Title: Rattus norvegicus Cdnf Cerebral dopamine neurotrophic factor

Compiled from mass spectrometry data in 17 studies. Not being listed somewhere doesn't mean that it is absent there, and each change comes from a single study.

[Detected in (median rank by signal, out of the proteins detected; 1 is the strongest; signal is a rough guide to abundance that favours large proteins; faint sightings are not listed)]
tibialis anterior muscle: rank 360 of 640 (1 study)
right ventricle: rank 1500 of 5300 (1 study)
left ventricle: rank 1500 of 5400 (1 study)
heart: rank 1400 of 4200 (9 studies, middle half 1300 to 1700)
heart left ventricle: rank 1300 of 3400 (3 studies, 1200 to 1900)
skeletal muscle: rank 1000 of 1700 (1 study)
muscle: rank 940 of 1400 (1 study)
right atrium: rank 2000 of 5700 (1 study)
left atrium: rank 2100 of 5600 (1 study)

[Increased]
1 day of differentiation vs undifferentiated myoblasts — membrane-enriched fraction of rat L6 myoblast cell line differentiated into myotubes — 1.6× (n=3)
3 days of differentiation vs undifferentiated myoblasts — membrane-enriched fraction of rat L6 myoblast cell line differentiated into myotubes — 2.8× (n=3)
7-day myotubes vs undifferentiated myoblasts — membrane-enriched fraction of rat L6 myoblast cell line differentiated into myotubes — 5.3× (n=3)

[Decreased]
Tbx18 transduction vs GFP transduction — neonatal rat ventricular myocytes in culture — 1.9× (n=5)

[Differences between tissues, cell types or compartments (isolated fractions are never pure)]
left atrium vs left ventricle — heart tissue of rats — 1.8× lower (n=3)
skeletal muscle vs liver, both fresh frozen — Rattus norvegicus — quantified only in muscle frozen (n=4)
right atrium vs right ventricle — heart tissue of rats — 1.7× lower (n=3)